# Sorting nexin-16 (Snx16) in Rattus norvegicus [P57769]

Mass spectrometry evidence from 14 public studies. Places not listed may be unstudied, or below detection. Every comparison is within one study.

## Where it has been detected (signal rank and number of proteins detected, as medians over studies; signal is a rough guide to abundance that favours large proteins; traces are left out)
- cortical neurons; rank 2200 of 4700 (1 study)
- hippocampus; rank 3600 of 8000 (3 studies, 2700 to 4600)
- trigeminal ganglion; rank 2800 of 4800 (1 study)
- medial amygdala; rank 3100 of 4500 (1 study)
- nucleus accumbens; rank 3700 of 5900 (2 studies, 2900 to 4400)
- spinal cord; rank 3700 of 6000 (2 studies, 2600 to 4800)
- brain; rank 3900 of 5700 (2 studies, 2200 to 5500)
- INS-1E cells; rank 6500 of 10000 (1 study)

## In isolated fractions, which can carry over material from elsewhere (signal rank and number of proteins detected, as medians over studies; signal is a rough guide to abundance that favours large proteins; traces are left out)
- INS-1E cells, nucleus; rank 2800 of 9300 (1 study)

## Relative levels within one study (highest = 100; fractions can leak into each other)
- fractions of INS-1E cells: nucleus 100, whole 15, cytoplasm 12, membranes 11

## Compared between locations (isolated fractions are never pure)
- nucleus vs total lysate [Rattus norvegicus INS-1E cells]: 6.1-fold higher (n=3)

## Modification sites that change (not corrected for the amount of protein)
- S298 phosphorylation (P57769): berberine vs untreated [differentiated rat L6 myotubes]: 6-fold higher (n=4)
- S298 phosphorylation (P57769): DNP vs untreated [differentiated rat L6 myotubes]: 22-fold higher (n=4)
- S298 phosphorylation (P57769): aripiprazole vs untreated [differentiated rat L6 myotubes]: quantified only in aripiprazole (n=4)
- S299 phosphorylation (P57769): DNP vs untreated [differentiated rat L6 myotubes]: quantified only in DNP (n=4)
- S299 phosphorylation (P57769): aripiprazole vs untreated [differentiated rat L6 myotubes]: quantified only in aripiprazole (n=4)
- S32 phosphorylation (P57769): thapsigargin vs untreated [differentiated rat L6 myotubes]: 1.9-fold higher (n=4)
- S66 phosphorylation (P57769): hyperosmotic stress vs untreated [differentiated rat L6 myotubes]: 3.2-fold higher (n=3)
- S70 phosphorylation (P57769): hyperosmotic stress vs untreated [differentiated rat L6 myotubes]: 3.2-fold higher (n=3)